SAUSA300_0786, Organic hydroperoxide resistance protein-like, Staphylococcus aureus

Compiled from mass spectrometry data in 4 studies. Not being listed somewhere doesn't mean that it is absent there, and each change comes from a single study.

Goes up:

6 h vs 3 h of growth — cells of Staphylococcus aureus USA300 LAC grown in TSB — 2-fold (n=4)
16 h vs 3 h of growth — cells of Staphylococcus aureus USA300 LAC grown in TSB — 4.2-fold (n=4)
6 h vs 3 h of growth — secreted proteins from Staphylococcus aureus USA300 LAC cultures grown in TSB — 2-fold (n=4)
16 h vs 3 h of growth — secreted proteins from Staphylococcus aureus USA300 LAC cultures grown in TSB — 8.7-fold (n=4)

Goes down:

500 µM 2,2-dipyridyl (6 h) vs untreated — Staphylococcus aureus USA300 LAC wild-type cells grown in TSB — 3.2-fold (n=3)
6 µM L15 (5 h) vs DMSO — Staphylococcus aureus USA300 Lac (JE2) cells — 3.8-fold (n=4)
growth in milk vs growth on BHI — Staphylococcus aureus JE2 (MRSA) cultures grown on agar — 1.5-fold (n=5)
growth in milk vs growth on bovine serum — Staphylococcus aureus JE2 (MRSA) cultures grown on agar — 1.8-fold (n=5)